Title: yueE Putative phosphohydrolase YueE, Bacillus subtilis

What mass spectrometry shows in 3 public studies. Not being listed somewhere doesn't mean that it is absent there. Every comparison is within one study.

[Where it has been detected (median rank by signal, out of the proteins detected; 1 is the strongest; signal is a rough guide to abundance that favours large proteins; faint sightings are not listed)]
- cultured cells [#1200 of 2200 (1 study)]

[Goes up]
- ymcA deletion vs (p)ppGpp0 parent, late exponential phase, in Bacillus subtilis 168 cells grown in LB: quantified only in ppGpp0 ΔymcA late exp. (n=4)

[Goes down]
- 3% ethanol (60 min) vs untreated, in stressosome deletion strain, in Bacillus subtilis PY79 cells with clean deletion of rsbRA-rsbS and all other stressosome components: 1.6-fold (n=3)
- 20 h vs 8 h of biofilm growth, in pellicle biofilm of Bacillus subtilis NCIB 3610: 2-fold (n=3)